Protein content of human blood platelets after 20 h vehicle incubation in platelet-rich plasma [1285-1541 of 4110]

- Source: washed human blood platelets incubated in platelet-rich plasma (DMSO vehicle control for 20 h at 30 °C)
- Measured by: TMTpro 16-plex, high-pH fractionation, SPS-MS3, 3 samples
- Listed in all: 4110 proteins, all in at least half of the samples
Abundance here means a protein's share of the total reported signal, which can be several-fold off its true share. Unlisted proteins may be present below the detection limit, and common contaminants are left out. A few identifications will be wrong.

- MTM1, Myotubularin [A0A024RC06]: 200 ppm
- STRIP2, Striatin-interacting protein 2 [Q9ULQ0]: 200 ppm
- HEL-9, Epididymis luminal protein 9 [V9HVX6]: 200 ppm
- ABCC3, ATP-binding cassette sub-family C member 3 [O15438]: 200 ppm
- RHOF, Rho-related GTP-binding protein RhoF [Q9HBH0]: 200 ppm
- BLMH, Bleomycin hydrolase [Q13867]: 200 ppm
- B2RBE0, cDNA, FLJ95462, highly similar to Homo sapiens fatty-acid-Coenzyme A ligase, long-chain 3 (FACL3),mRNA: 200 ppm
- ECHS1, Enoyl Coenzyme A hydratase, short chain, 1, mitochondrial [A0A384MDW7]: 200 ppm
- RTN2, Reticulon-2 [O75298]: 200 ppm
- EIF2S1, Eukaryotic translation initiation factor 2 subunit 1 [Q53XC0]: 200 ppm
- COMT, Catechol-O-methyltransferase [A0A4D6GI82]: 200 ppm
- PLXDC2, Plexin domain-containing protein 2 [Q6UX71]: 200 ppm
- ATE1, Arginyl-tRNA--protein transferase 1 [O95260]: 200 ppm
- ARF4, ADP-ribosylation factor 4 [P18085]: 200 ppm
- PLPBP, Pyridoxal phosphate homeostasis protein [O94903]: 200 ppm
- EIF3L, Eukaryotic translation initiation factor 3 subunit L [Q9Y262]: 200 ppm
- FAM234A, Protein FAM234A [Q9H0X4]: 200 ppm
- CUL4A, Cullin-4A [Q13619]: 200 ppm
- PREB, Guanine nucleotide-exchange factor SEC12 [Q9HCU5]: 200 ppm
- UBE2V2, Ubiquitin-conjugating enzyme E2 variant 2 [Q15819]: 200 ppm
- RAB33A, Ras-related protein Rab-33A [Q14088]: 200 ppm
- TROVE2, TROVE domain family, member 2, isoform CRA_b [A0A024R983]: 200 ppm
- PDK1, [Pyruvate dehydrogenase (acetyl-transferring)] kinase isozyme 1, mitochondrial [Q15118]: 200 ppm
- ATP1B3, Sodium/potassium-transporting ATPase subunit beta-3 [P54709]: 200 ppm
- LRRFIP2, Leucine rich repeat (In FLII) interacting protein 2, isoform CRA_b [A0A024R2K4]: 200 ppm
- HPRT1, Hypoxanthine phosphoribosyltransferase [A0A140VJL3]: 200 ppm
- PURB, Transcriptional regulator protein Pur-beta [Q96QR8]: 200 ppm
- UFL1, E3 UFM1-protein ligase 1 [O94874]: 200 ppm
- STRN3, Striatin-3 [Q13033]: 200 ppm
- NUDC, Nuclear migration protein nudC [Q9Y266]: 200 ppm
- IKBKB, Inhibitor of nuclear factor kappa-B kinase subunit beta [O14920]: 200 ppm
- A8KAH7, cDNA FLJ75444, highly similar to Homo sapiens protein kinase, cAMP-dependent, regulatory, type II, alpha (PRKAR2A), mRNA: 200 ppm
- HEXB, Beta-hexosaminidase subunit beta [P07686]: 200 ppm
- VPS18, Vacuolar protein sorting-associated protein 18 homolog [A0A024R9R3]: 200 ppm
- SH3GLB1, Endophilin-B1 [Q9Y371]: 200 ppm
- TANGO2, Transport and Golgi organization protein 2 homolog [Q6ICL3]: 200 ppm
- GALNT2, Polypeptide N-acetylgalactosaminyltransferase 2 [Q10471]: 200 ppm
- ITPKB, Inositol-trisphosphate 3-kinase B [P27987]: 200 ppm
- B3KM89, cDNA FLJ10528 fis, clone NT2RP2000943, highly similar to Protein transport protein Sec24D: 200 ppm
- E5KN59, Peptidyl-prolyl cis-trans isomerase D: 200 ppm
- TMED8, Protein TMED8 [Q6PL24]: 200 ppm
- SARG, Specifically androgen-regulated gene protein [Q9BW04]: 200 ppm
- B2R8Y9, Tissue factor pathway inhibitor: 200 ppm
- LYST, Lysosomal-trafficking regulator [Q99698]: 200 ppm
- PDHA1, Pyruvate dehydrogenase E1 component subunit alpha, somatic form, mitochondrial [P08559]: 200 ppm
- MPI, Mannose-6-phosphate isomerase [P34949]: 200 ppm
- GLB1, Beta-galactosidase [P16278]: 200 ppm
- RAP2A, Ras-related protein Rap-2a [P10114]: 200 ppm
- PPP6C, Serine/threonine-protein phosphatase 6 catalytic subunit [O00743]: 200 ppm
- ZC3HAV1, Zinc finger CCCH-type antiviral protein 1 [Q7Z2W4]: 200 ppm
- CAPZA2, F-actin-capping protein subunit alpha-2 [P47755]: 200 ppm
- TMED7, Transmembrane emp24 domain-containing protein 7 [Q9Y3B3]: 200 ppm
- FGG, Fibrinogen gamma chain, isoform CRA_a [D3DP16]: 200 ppm
- PDCD5, Programmed cell death protein 5 [O14737]: 200 ppm
- GP6, Platelet glycoprotein VI [Q9HCN6]: 200 ppm
- ILVBL, 2-hydroxyacyl-CoA lyase 2 [A1L0T0]: 200 ppm
- C1orf198, Chromosome 1 open reading frame 198, isoform CRA_a [A1NYL2]: 190 ppm
- Q5U0A0, Proteasome subunit alpha type: 190 ppm
- PRIC295, Peroxisome proliferator activated receptor interacting complex protein [E1NZA1]: 190 ppm
- NUDT3, Diphosphoinositol polyphosphate phosphohydrolase 1 [O95989]: 190 ppm
- RHOT2, Mitochondrial Rho GTPase 2 [Q8IXI1]: 190 ppm
- UBA3, NEDD8-activating enzyme E1 catalytic subunit [Q8TBC4]: 190 ppm
- NENF, Neudesin [Q9UMX5]: 190 ppm
- VBP1, Prefoldin subunit 3 [P61758]: 190 ppm
- PEPD, Xaa-Pro dipeptidase [A0A494C165]: 190 ppm
- ANKS1A, Ankyrin repeat and SAM domain-containing protein 1A [Q92625]: 190 ppm
- Q53ET7, Serine hydroxymethyltransferase: 190 ppm
- DAG1, Dystroglycan 1 [Q14118]: 190 ppm
- RBM8A, RNA-binding protein 8A [Q9Y5S9]: 190 ppm
- SNC73, SNC73 protein [Q9UP60]: 190 ppm
- UQCRC2, Cytochrome b-c1 complex subunit 2, mitochondrial [P22695]: 190 ppm
- SDHA, Succinate dehydrogenase [ubiquinone] flavoprotein subunit, mitochondrial [P31040]: 190 ppm
- DERA, Deoxyribose-phosphate aldolase [Q9Y315]: 190 ppm
- TXNDC9, Thioredoxin domain-containing protein 9 [O14530]: 190 ppm
- Q8TDZ6, Glia maturation factor: 190 ppm
- PTGES2, Prostaglandin E synthase 2 [A0A7I2V5X6]: 190 ppm
- B3KTX3, cDNA FLJ38913 fis, clone NT2NE2008017, highly similar to Homo sapiens SEC14 and spectrin domains 1 (SESTD1), mRNA: 190 ppm
- ANO10, Anoctamin-10 [Q9NW15]: 190 ppm
- TNRC5, Trinucleotide repeat containing 5, isoform CRA_c [A0A024RD07]: 190 ppm
- HEL-S-5, N-acyl-L-amino-acid amidohydrolase [V9HWA0]: 190 ppm
- ARPC1A, Actin-related protein 2/3 complex subunit 1A [Q92747]: 190 ppm
- ABCF2, ATP-binding cassette, sub-family F (GCN20), member 2 [A0A090N7Y2]: 190 ppm
- ENSA, Alpha-endosulfine [O43768]: 190 ppm
- FKBP4, Peptidyl-prolyl cis-trans isomerase FKBP4 [Q02790]: 190 ppm
- KPNA3, Importin subunit alpha-4 [O00505]: 190 ppm
- TFG, Protein TFG [Q92734]: 190 ppm
- UBQLN1, Ubiquilin-1 [Q9UMX0]: 190 ppm
- EXOC6B, Exocyst complex component 6B [Q9Y2D4]: 190 ppm
- PNPLA6, Patatin-like phospholipase domain-containing protein 6 [A0A384DVU0]: 190 ppm
- OCRL, Inositol polyphosphate 5-phosphatase OCRL [Q01968]: 190 ppm
- RAB32, Ras-related protein Rab-32 [Q13637]: 190 ppm
- ZC3HAV1L, Zinc finger CCCH-type antiviral protein 1-like [Q96H79]: 190 ppm
- BROX, BRO1 domain-containing protein BROX [Q5VW32]: 190 ppm
- ALDH7A1, Alpha-aminoadipic semialdehyde dehydrogenase [A0A1B0GTG2]: 190 ppm
- OGDHL, 2-oxoglutarate dehydrogenase-like, mitochondrial [Q9ULD0]: 190 ppm
- NRBP1, Nuclear receptor-binding protein [Q9UHY1]: 190 ppm
- MICAL3, [F-actin]-monooxygenase MICAL3 [Q7RTP6]: 190 ppm
- COL6A3, Collagen, type VI, alpha 3 [D9ZGF2]: 190 ppm
- ITGB5, Integrin beta-5 [P18084]: 190 ppm
- LRRC40, Leucine-rich repeat-containing protein 40 [Q9H9A6]: 190 ppm
- RAB20, Ras-related protein Rab-20 [Q9NX57]: 190 ppm
- TNPO2, Transportin 2 (Importin 3, karyopherin beta 2b), isoform CRA_b [A0A024R7F7]: 190 ppm
- BCR, Breakpoint cluster region protein [P11274]: 190 ppm
- A8K7T4, cDNA FLJ75774, highly similar to Homo sapiens lectin, mannose-binding 2 (LMAN2), mRNA: 190 ppm
- VAMP7, Vesicle-associated membrane protein 7 [P51809]: 190 ppm
- ATAD3A, ATPase family AAA domain-containing protein 3A [Q9NVI7]: 190 ppm
- ERGIC1, Endoplasmic reticulum-Golgi intermediate compartment protein 1 [Q969X5]: 190 ppm
- ACAA2, 3-ketoacyl-CoA thiolase, mitochondrial [P42765]: 190 ppm
- LPCAT3, Lysophospholipid acyltransferase 5 [Q6P1A2]: 190 ppm
- Q53X12, V-type proton ATPase subunit a: 190 ppm
- GET3, ATPase GET3 [O43681]: 190 ppm
- NDUFS5, Complex I-15 kDa [Q6IBA0]: 190 ppm
- ADRBK1, G protein-coupled receptor kinase [A0A0S2Z392]: 190 ppm
- SEC14L5, SEC14-like protein 5 [O43304]: 190 ppm
- CLSTN1, Calsyntenin-1 [A0A3B3ITY6]: 190 ppm
- KRAS, V-Ki-ras2 Kirsten rat sarcoma viral oncogene homolog, isoform CRA_b [A0A024RAV5]: 190 ppm
- VPS39, Vam6/Vps39-like protein [Q96JC1]: 180 ppm
- TOR4A, Torsin-4A [Q9NXH8]: 180 ppm
- DRG2, Developmentally-regulated GTP-binding protein 2 [P55039]: 180 ppm
- TMX1, Thioredoxin-related transmembrane protein 1 [Q9H3N1]: 180 ppm
- IDH3G, Isocitrate dehydrogenase [E7EQB8]: 180 ppm
- M6PR, M6PR protein [Q6I9U3]: 180 ppm
- PRPS2, Ribose-phosphate pyrophosphokinase 2 [P11908]: 180 ppm
- SPCS2, Signal peptidase complex subunit 2 [A0A087WUC6]: 180 ppm
- SLC25A24, Mitochondrial adenyl nucleotide antiporter SLC25A24 [Q6NUK1]: 180 ppm
- ASRGL1, Asparaginase-like protein 1 [A0A024R573]: 180 ppm
- GMPPA, Mannose-1-phosphate guanylyltransferase regulatory subunit alpha [Q96IJ6]: 180 ppm
- PPM1F, Protein phosphatase 1F [P49593]: 180 ppm
- APRT, Adenine phosphoribosyltransferase [P07741]: 180 ppm
- UPF2, Regulator of nonsense transcripts 2 [Q9HAU5]: 180 ppm
- DBN1, Drebrin A [A0A2Z6ATB6]: 180 ppm
- SSR1, Signal sequence receptor subunit alpha [A0A3B3IRT8]: 180 ppm
- EXOC2, Exocyst complex component 2 [Q96KP1]: 180 ppm
- A8K9T9, Formylglycinamide ribonucleotide amidotransferase: 180 ppm
- ACOT9, Acyl-coenzyme A thioesterase 9, mitochondrial [Q9Y305]: 180 ppm
- B3KM48, COP9 signalosome complex subunit 4: 180 ppm
- DHRS7B, Dehydrogenase/reductase SDR family member 7B [Q6IAN0]: 180 ppm
- SEC62, Translocation protein SEC62 [Q99442]: 180 ppm
- LZIC, Protein LZIC [Q8WZA0]: 180 ppm
- CHMP2A, Charged multivesicular body protein 2a [O43633]: 180 ppm
- RABGGTA, Geranylgeranyl transferase type-2 subunit alpha [Q92696]: 180 ppm
- PSMD10, 26S proteasome non-ATPase regulatory subunit 10 [B1AJY7]: 180 ppm
- DKFZp686C24272, Uncharacterized protein DKFZp686C24272 [Q7Z3N4]: 180 ppm
- UBAP1, Ubiquitin associated protein 1 [A0A6G6AA68]: 180 ppm
- STX4, Syntaxin-4 [Q12846]: 180 ppm
- CTBS, Di-N-acetylchitobiase [Q01459]: 180 ppm
- CORO7-PAM16, Coronin [A0A0A6YYL4]: 180 ppm
- PSM8, Proteasome subunit beta [X5CMJ9]: 180 ppm
- GMPPB, Mannose-1-phosphate guanylyltransferase catalytic subunit beta [Q9Y5P6]: 180 ppm
- A0A140VJY7, Thioredoxin domain-containing protein 17: 180 ppm
- WDR26, WD repeat-containing protein 26 [A0A499FIZ0]: 180 ppm
- PGM3, Phosphoacetylglucosamine mutase [O95394]: 180 ppm
- CCDC25, Coiled-coil domain-containing protein 25 [Q7Z5U5]: 180 ppm
- SERPINC1, Antithrombin-III [P01008]: 180 ppm
- GABARAPL2, Gamma-aminobutyric acid receptor-associated protein-like 2 [P60520]: 180 ppm
- ATP5MG, ATP synthase F(0) complex subunit g, mitochondrial [O75964]: 180 ppm
- SLAIN2, SLAIN motif-containing protein 2 [Q9P270]: 180 ppm
- RAB5B, Ras-related protein Rab-5B [P61020]: 180 ppm
- RABGAP1L, Rab GTPase-activating protein 1-like [A0A804HKD7]: 180 ppm
- EIF3D, Eukaryotic translation initiation factor 3 subunit D [O15371]: 180 ppm
- CARD16, Caspase recruitment domain-containing protein 16 [Q5EG05]: 180 ppm
- LAMP1, Lysosomal-associated membrane protein 1, isoform CRA_a [A0A024RDY3]: 180 ppm
- STRN, Striatin [O43815]: 180 ppm
- B2RAH2, Sodium/hydrogen exchanger: 180 ppm
- CCDC6, Coiled-coil domain-containing protein 6 [Q16204]: 180 ppm
- PSMC4, 26S proteasome regulatory subunit 6B [P43686]: 180 ppm
- MCCC2, Methylcrotonoyl-CoA carboxylase beta chain, mitochondrial [Q9HCC0]: 180 ppm
- GSDMD, Gasdermin-D [P57764]: 180 ppm
- RIN3, RIN3 protein [Q6NSK7]: 180 ppm
- GGH, Gamma-glutamyl hydrolase [Q92820]: 180 ppm
- ABCB6, ATP-binding cassette sub-family B member 6 [Q9NP58]: 180 ppm
- STAMBP, STAM-binding protein [A0A804HKA6]: 180 ppm
- RPIA, Ribose-5-phosphate isomerase [P49247]: 180 ppm
- GFM1, Elongation factor G, mitochondrial [E5KND7]: 180 ppm
- GCDH, Glutaryl CoA dehydrogenase [A0A2L2DH21]: 180 ppm
- PPP6R1, Serine/threonine-protein phosphatase 6 regulatory subunit 1 [Q9UPN7]: 180 ppm
- SNX9, Sorting nexin [A0A7P0Z4A5]: 180 ppm
- CENTG1, Centaurin, gamma 1, isoform CRA_b [A0A024RB55]: 180 ppm
- PDCD6, Programmed cell death protein 6 [O75340]: 180 ppm
- ACTR10, Actin-related protein 10 [Q9NZ32]: 180 ppm
- BIRC6, Dual E2 ubiquitin-conjugating enzyme/E3 ubiquitin-protein ligase BIRC6 [Q9NR09]: 180 ppm
- CCM2, Cerebral cavernous malformations 2 protein [Q9BSQ5]: 180 ppm
- B4E2L8, cDNA FLJ53487, highly similar to Coagulation factor XIII A chain: 180 ppm
- ALDH3A2, Aldehyde dehydrogenase family 3 member A2 [P51648]: 180 ppm
- TRIP4, Activating signal cointegrator 1 [Q15650]: 180 ppm
- OPHN1, Oligophrenin-1 [A0A7P0TBH4]: 180 ppm
- NDUFA6, Complex I-B14 [A0A2Y9D025]: 180 ppm
- DTD1, D-aminoacyl-tRNA deacylase 1 [Q8TEA8]: 180 ppm
- TSPAN33, Tetraspanin-33 [Q86UF1]: 180 ppm
- MOB1B, MOB kinase activator 1B [Q7L9L4]: 180 ppm
- OLFML2A, Olfactomedin-like protein 2A [Q68BL7]: 180 ppm
- C17orf75, Protein Njmu-R1 [Q9HAS0]: 180 ppm
- AP2S1, AP complex subunit sigma [X6R390]: 180 ppm
- COPS7B, COP9 signalosome complex subunit 7b [Q9H9Q2]: 170 ppm
- PSMA4, Proteasome subunit alpha type-4 [P25789]: 170 ppm
- GLOD4, Glyoxalase domain-containing protein 4 [I3L3Q4]: 170 ppm
- IVD, Butyryl-CoA dehydrogenase [A0A0A0MT83]: 170 ppm
- A0A140VKA9, Testis secretory sperm-binding protein Li 236P: 170 ppm
- A0A1V0E3X9, Antigen peptide transporter 1: 170 ppm
- A0A024QYS2, Transmembrane 9 superfamily member: 170 ppm
- NDUFAB1, Acyl carrier protein, mitochondrial [O14561]: 170 ppm
- GOPC, Golgi-associated PDZ and coiled-coil motif-containing protein [Q9HD26]: 170 ppm
- DDX6, Probable ATP-dependent RNA helicase DDX6 [P26196]: 170 ppm
- STOML2, Stomatin-like protein 2, mitochondrial [Q9UJZ1]: 170 ppm
- B2RBI2, cDNA, FLJ95525, highly similar to Homo sapiens synapse associated protein 1, SAP47 homolog (Drosophila) (SYAP1), mRNA: 170 ppm
- A8K4K4, Non-specific serine/threonine protein kinase: 170 ppm
- RAB22A, Ras-related protein Rab-22A [Q9UL26]: 170 ppm
- VCPIP1, Deubiquitinating protein VCPIP1 [Q96JH7]: 170 ppm
- LCP1, Plastin-2 [P13796]: 170 ppm
- C2CD2L, Phospholipid transfer protein C2CD2L [O14523]: 170 ppm
- RTN3, Reticulon [A0A024R5C4]: 170 ppm
- DOCK1, Dedicator of cytokinesis protein 1 [A0A096LNH6]: 170 ppm
- VPS45, Vacuolar protein sorting-associated protein 45 [Q9NRW7]: 170 ppm
- NPLOC4, Nuclear protein localization protein 4 homolog [Q8TAT6]: 170 ppm
- PFDN5, Prefoldin subunit 5 [Q99471]: 170 ppm
- TOMM40, Mitochondrial import receptor subunit TOM40 homolog [O96008]: 170 ppm
- ARL3, ADP-ribosylation factor-like protein 3 [P36405]: 170 ppm
- FKBP8, Peptidylprolyl isomerase [A0A024R7P2]: 170 ppm
- COPS6, COP9 signalosome complex subunit 6 [E7EM64]: 170 ppm
- B7Z8A2, cDNA FLJ51671, highly similar to Prenylcysteine oxidase: 170 ppm
- Q71VH6, 1-acyl-sn-glycerol-3-phosphate acyltransferase: 170 ppm
- EXOC3, Exocyst complex component 3 [O60645]: 170 ppm
- A0A140VJF4, Biliverdin reductase A: 170 ppm
- RAPGEF2, Cyclic nucleotide ras GEF [A0A2R8Y661]: 170 ppm
- SYNRG, Synergin gamma [Q9UMZ2]: 170 ppm
- APOA1BP, NAD(P)H-hydrate epimerase [B4DP80]: 170 ppm
- A0A384N6G7, GlcNAc kinase: 170 ppm
- PPP1R12C, Protein phosphatase 1 regulatory subunit [A0A024R4S2]: 170 ppm
- B3KQ45, MAGUK p55 subfamily member 7: 170 ppm
- SAMD14, Sterile alpha motif domain-containing protein 14 [Q8IZD0]: 170 ppm
- VPS41, Vacuolar protein sorting-associated protein 41 homolog [P49754]: 170 ppm
- NDUFS3, NADH dehydrogenase [ubiquinone] iron-sulfur protein 3, mitochondrial [O75489]: 170 ppm
- EIF2B5, Translation initiation factor eIF2B subunit epsilon [Q13144]: 170 ppm
- GPD1L, Glycerol-3-phosphate dehydrogenase 1-like protein [Q8N335]: 170 ppm
- CPNE2, Copine-2 [Q96FN4]: 170 ppm
- FCN1, Ficolin-1 [O00602]: 170 ppm
- FDPS, Farnesyl pyrophosphate synthase [P14324]: 170 ppm
- ALDOC, Fructose-bisphosphate aldolase C [P09972]: 170 ppm
- CD9, Tetraspanin [F5GXT1]: 170 ppm
- TUBGCP2, Gamma-tubulin complex component 2 [Q9BSJ2]: 170 ppm
- EIF2S3, Eukaryotic translation initiation factor 2 subunit 3 [P41091]: 170 ppm
- BZW2, eIF5-mimic protein 1 [Q9Y6E2]: 170 ppm
- SUGT1, Protein SGT1 homolog [Q9Y2Z0]: 170 ppm
- ALDH16A1, Aldehyde dehydrogenase family 16 member A1 [Q8IZ83]: 170 ppm
- CLTB, Clathrin light chain [A0A024R7S3]: 170 ppm
- JAM3, Junctional adhesion molecule C [Q9BX67]: 170 ppm
- PPP5C, Serine/threonine-protein phosphatase [Q9BPW0]: 170 ppm
- EGF, Pro-epidermal growth factor [P01133]: 170 ppm
- B3KU05, Trafficking protein particle complex subunit 11: 170 ppm
- MAP4K5, Non-specific serine/threonine protein kinase [D3DSB5]: 170 ppm
- OSBPL11, Oxysterol-binding protein-related protein 11 [Q9BXB4]: 170 ppm
- PSMA2, Proteasome subunit alpha type-2 [P25787]: 170 ppm
- GMIP, GEM interacting protein, isoform CRA_b [A0A024R7N1]: 170 ppm
- A8K6C1, Cholesteryl ester transfer protein: 170 ppm
- BOLA2, BolA-like protein 2 [Q9H3K6]: 170 ppm
- RPSA, 40S ribosomal protein SA [A0A024R2L6]: 170 ppm
- B4DYK6, cDNA FLJ56887, highly similar to Homo sapiens guanine nucleotide binding protein-like 1 (GNL1), mRNA: 170 ppm